## Polar metabolites in human metastatic fibrolamellar carcinoma

Frozen metastases of fibrolamellar carcinoma (FLC) were collected from liver, lung, lymph node, peritoneum and spine, and profiled by HILIC LC-MS with a targeted central carbon metabolism panel. FLC is a rare, early-onset liver cancer driven by a DNAJB1–PRKACA fusion that makes protein kinase A constitutively active.

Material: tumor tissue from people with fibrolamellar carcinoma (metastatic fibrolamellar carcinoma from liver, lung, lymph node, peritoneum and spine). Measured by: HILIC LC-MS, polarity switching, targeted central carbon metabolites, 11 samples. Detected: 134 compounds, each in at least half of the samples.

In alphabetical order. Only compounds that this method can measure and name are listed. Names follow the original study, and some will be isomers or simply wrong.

• 1-Methyladenosine
• 1-Methylnicotinamide
• 2-Hydroxyhexanoic acid
• 2-Hydroxyvaleric acid
• 2-Oxoglutaric acid
• 3-Phosphoglyceric acid
• 4-Pyridoxic acid
• 6-Phosphogluconic acid
• Adenine
• Adenosine
• ADP
• ADP-glucose
• Alanine
• Allantoin
• Aminoadipic acid
• AMP
• Arginine
• Argininosuccinic acid
• Asparagine
• Aspartic acid
• ATP
• Betaine
• Caprylic acid
• CAR 3:0
• CAR 4:0
• CAR 4:0;Me
• CAR 6:0
• Carnitine
• Carnosine
• CDP-choline
• CDP-ethanolamine
• Choline
• cis-4-Hydroxyproline
• cis-Aconitic acid
• Citric acid
• Citrulline
• Creatine
• Creatinine
• Cystathionine
• Cystine
• Cytosine
• Deoxyinosine
• Deoxyuridine
• Dihydroorotic acid
• Dimethylarginine
• FAD
• Fructose
• Fructose 1,6-bisphosphate
• Fructose 6-phosphate
• Fumaric acid
• Galactonic acid
• GDP
• Gluconic acid
• Glucosamine
• Glucosamine 6-phosphate
• Glucose
• Glucose 6-phosphate
• Glutamic acid
• Glutamine
• Glutathione disulfide
• Glyceric acid
• Glycerol 3-phosphate
• Glycerophosphocholine
• Glycine
• GMP
• Guanidoacetic acid
• Guanosine
• Hippuric acid
• Histidine
• Hypotaurine
• Hypoxanthine
• IMP
• Indoxyl sulfate
• Inosine
• Isoleucine
• Kynurenic acid
• Kynurenine
• Lactic acid
• Leucine
• Lysine
• Malic acid
• Methionine
• N-Acetylalanine
• N-Acetylasparagine
• N-Acetylaspartic acid
• N-Acetylaspartylglutamic acid
• N-Acetylcysteine
• N-Acetylglucosamine
• N-Acetylglucosamine 1-phosphate
• N-Acetylglutamic acid
• N-Acetylglutamine
• N-Acetylornithine
• N-Acetyltryptophan
• N-Formylmethionine
• N6,N6,N6-Trimethyllysine
• N6-Acetyllysine
• NADH
• Nicotinamide
• NMN
• Ornithine
• Orotic acid
• Palmitic acid
• Pantothenic acid
• Phenylalanine
• Phosphocholine
• Phosphoenolpyruvic acid
• Phosphoserine
• Proline
• Pyroglutamic acid
• Pyruvic acid
• Riboflavin
• Ribose
• Ribose 5-phosphate
• Ribulose
• Ribulose 5-phosphate
• S-Adenosylhomocysteine
• S-Adenosylmethionine
• Sedoheptulose 7-phosphate
• Serine
• Succinic acid
• Taurine
• Threonine
• Thymidine
• Thymine
• Tryptophan
• Tyrosine
• UDP-glucose
• UDP-N-acetylglucosamine
• Uracil
• Uric acid
• Uridine
• Urocanic acid
• Valine
• Xanthine

Because the metastases come from several host organs, each sample may carry some metabolites of the surrounding non-tumor tissue. Microbial or dietary metabolites such as hippuric acid and indoxyl sulfate are detected, most likely carried in by blood.